Library-matched small molecules in California Current seawater samples

Seawater samples were collected on a research cruise in the California Current Ecosystem, a productive upwelling system off the west coast of North America. The cruise was part of a study of colimitation, where the growth of marine microbes and phytoplankton is held back by more than one resource at once. Metabolites were measured by liquid chromatography with tandem mass spectrometry, and compounds were named by matching their fragment spectra to reference libraries.

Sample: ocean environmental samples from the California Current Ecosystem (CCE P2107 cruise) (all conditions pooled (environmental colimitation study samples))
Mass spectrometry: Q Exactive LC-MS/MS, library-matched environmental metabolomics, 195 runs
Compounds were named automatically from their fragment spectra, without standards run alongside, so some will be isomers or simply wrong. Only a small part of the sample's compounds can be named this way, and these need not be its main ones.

{"Name": "Loliolide", "Runs found in": "192/195"}
{"Name": "Dihydroactinidiolide", "Runs found in": "174/195"}
{"Name": "Coelenteramide", "Runs found in": "122/195"}
{"Name": "Domoic acid", "Runs found in": "68/195"}

Loliolide and dihydroactinidiolide are both breakdown products of carotenoids such as the algal pigment fucoxanthin, and they often turn up in marine samples where phytoplankton are abundant. Domoic acid is the neurotoxin made by diatoms of the genus Pseudo-nitzschia, which regularly bloom in the California Current. Coelenteramide is the spent product of coelenterazine, the light-emitting substrate used by many bioluminescent marine animals.